Title: Saccharomyces cerevisiae YHB1, Flavohemoprotein [P39676]

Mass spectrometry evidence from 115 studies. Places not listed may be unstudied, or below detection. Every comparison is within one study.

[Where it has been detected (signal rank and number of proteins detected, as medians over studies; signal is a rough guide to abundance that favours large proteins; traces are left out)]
  colonies  rank 79 of 2500 (1 study)
  cultured cells  rank 190 of 2800 (95 studies, middle half 110 to 330)
  meiotic cells  rank 250 of 2600 (1 study)

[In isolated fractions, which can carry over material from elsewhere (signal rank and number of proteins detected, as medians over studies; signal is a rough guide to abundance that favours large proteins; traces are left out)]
  cultured cells, 3,000 g pellet  rank 28 of 3900 (1 study)
  cultured cells, 1,000 g pellet  rank 45 of 3900 (1 study)
  cultured cells, mitochondria  rank 57 of 2600 (7 studies, 35 to 200)
  cultured cells, soluble fraction  rank 82 of 2200 (4 studies, 24 to 330)
  cultured cells, 6,000 g pellet  rank 120 of 4000 (1 study)
  cultured cells, ribosomes  rank 85 of 1900 (1 study)
  cultured cells, nucleus  rank 110 of 3400 (2 studies, 74 to 160)
  cultured cells, cytosol  rank 110 of 2600 (1 study)
  cultured cells, 12,000 g pellet  rank 220 of 3600 (1 study)
  cultured cells, 24,000 g pellet  rank 230 of 3400 (1 study)
  cultured cells, chromatin  rank 260 of 4300 (2 studies, 230 to 290)
  cultured cells, insoluble fraction  rank 340 of 3000 (2 studies, 110 to 570)
  cultured cells, vacuolar membrane  rank 400 of 2600 (1 study)
  cultured cells, 78,000 g pellet  rank 460 of 2800 (1 study)

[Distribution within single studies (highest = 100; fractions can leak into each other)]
  fractions of cultured cells: whole 100, crude membranes 19, carbonate-washed membranes 19, ER membranes, Rtn1 immunoisolation 15
  fractions of cultured cells: 3,000 g pellet 100, 1,000 g pellet 90, cytosol 62, 6,000 g pellet 36, down to 78,000 g pellet 5

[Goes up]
  BY4741 yeast cells | NatB catalytic subunit (naa20) knockout vs wild type, both in synthetic complete medium at 30 °C | 2.5× (n=4)
  diploid wine yeast Saccharomyces cerevisiae cultures grown in the glycerol evolution medium (glycerol, phenylalanine, threonine) | glycerol-evolved clones vs parental strain, grown in the glycerol evolution medium | 3.5× (n=3)
  Saccharomyces cerevisiae cells | 42 °C for 60 min vs 25 °C, Hsf1-depleted Msn2/4-deleted cells | 3× (n=3)
  Saccharomyces cerevisiae cells | 37 °C for 60 min vs 25 °C, Hsf1-depleted Msn2/4-deleted cells | 2× (n=3)
  Saccharomyces cerevisiae cells | Hsf1 depletion with Msn2/Msn4 deletion vs wild type, at 37 °C for 60 min | 3.1× (n=3)
  Saccharomyces cerevisiae anchor-away strain cells | 42 °C for 30 min vs 25 °C, Hsf1-depleted Msn2/4-deleted cells | 1.9× (n=3)
  Saccharomyces cerevisiae anchor-away strain cells | Hsf1 depletion with Msn2/Msn4 deletion vs control strain, at 37 °C for 30 min | 1.6× (n=3)
  clarified lysate of Saccharomyces cerevisiae BY4742 cells from log-phase culture | desiccated and rehydrated soluble fraction vs total lysate | 1.8× (n=3)
  Saccharomyces cerevisiae cells | ethanol vs glucose as carbon source, wild type | 2.4× (n=4)
  whole cells of Saccharomyces cerevisiae strain BY4741 | oleate vs glucose as carbon source | 3.2× (n=4)

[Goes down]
  wild-type Saccharomyces cerevisiae cells grown in SCD medium | tunicamycin (4 h) vs untreated | 2.1× (n=4)
  wild-type Saccharomyces cerevisiae cells grown in SCD medium | tunicamycin (4 h) vs untreated, in rpn4 deletion cells | 1.7× (n=4)
  BY4741 yeast cells | NatA knockout vs wild type, both grown on glycerol | 1.5× (n=3)
  whole-cell extracts of Saccharomyces cerevisiae cells sorted by replicative age | replicatively aged vs young cells, both under caloric restriction | 6.1× (n=3)
  Saccharomyces cerevisiae cells | 37 °C for 60 min vs 25 °C, wild type | 1.8× (n=3)
  diploid SK1 budding yeast cells | 10 h vs 0 h in sporulation medium | 1.6× (n=3)
  Saccharomyces cerevisiae BY4741 cells grown in YPD | 41°C for 4 h vs 25°C, in wild-type | 3.4× (n=3)
  whole-cell homogenate of Saccharomyces cerevisiae (strain SSY122) cells grown in SCD medium | 8 mM DTT (2 h) vs untreated | 1.8× (n=3)
  whole-cell homogenate of Saccharomyces cerevisiae (strain SSY122) cells grown in SCD medium | 2 ug/ml tunicamycin (3 h) vs untreated | 1.8× (n=3)
  mitochondria isolated from Saccharomyces cerevisiae YPH499 cells | Sam37 S194E,S199E,T201E phosphomimetic mutant vs wild type, both at 37 °C | 2.2× (n=4)

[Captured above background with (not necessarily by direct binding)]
  GFP-trap pull-downs from Saccharomyces cerevisiae W303 cells | Mcm4-GFP pull-down vs untagged control, both with MMS | 4× (n=3)
  Protein A affinity purifications from Saccharomyces cerevisiae mitochondria | Mic60-PA pull-down vs untagged wild-type control | 3.5× (n=4)
  anti-FLAG pull-downs from lysed mitochondria of Saccharomyces cerevisiae | Phb2-FLAG pull-down vs untagged wild-type control, LDS elution | 3.3× (n=3)
  Psd1-His containing complexes from mitochondria of Saccharomyces cerevisiae | Psd1-His vs untagged wild type | 5.1× (n=4)

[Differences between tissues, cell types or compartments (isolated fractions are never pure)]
  high-speed sedimentation fractions of cross-linked lysate of Saccharomyces cerevisiae cells expressing Myc-tagged Tpk3 | pellet vs supernatant fraction, unstressed | 6.5× lower (n=3)
  Saccharomyces cerevisiae cells expressing Elo3 bait grown in SCD complete medium | Elo3-isolated ER membranes vs whole cell lysate | 3.2× lower (n=3)
  Saccharomyces cerevisiae cells expressing Rtn1 bait grown in SCD complete medium | Rtn1-isolated ER membranes vs whole cell lysate | 3.9× lower (n=3)

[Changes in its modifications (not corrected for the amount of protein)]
  T6 phosphorylation (P39676): Saccharomyces cerevisiae wild-type cells grown in synthetic dextrose complete medium | nitrogen starvation vs exponential growth, wild type | 3.7× lower (n=6)